Cricetulus griseus I79_009786, T-complex protein 1 subunit alpha

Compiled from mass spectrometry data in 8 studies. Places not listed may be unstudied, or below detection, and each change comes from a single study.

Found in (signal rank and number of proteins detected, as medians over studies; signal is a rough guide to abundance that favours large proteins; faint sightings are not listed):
  CHO cells [#24 of 1100 (1 study)]
  CHO-K1 cells [#40 of 3000 (5 studies, 23 to 150)]
  CHO-K1GS cells [#110 of 4700 (1 study)]

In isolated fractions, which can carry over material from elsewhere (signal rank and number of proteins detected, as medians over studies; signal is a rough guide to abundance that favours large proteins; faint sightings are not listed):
  CHO cells, subcellular fractions pooled [#68 of 4600 (1 study)]
  CHO cells, culture medium [#260 of 1400 (1 study)]

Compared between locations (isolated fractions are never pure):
  Cricetulus griseus CHO-K1 cells; small extracellular vesicles vs microvesicles, late death phase: 3.7× higher (n=2)
  Cricetulus griseus CHO-K1 cells; small extracellular vesicles vs soluble host cell protein, late death phase: 16× higher (n=2)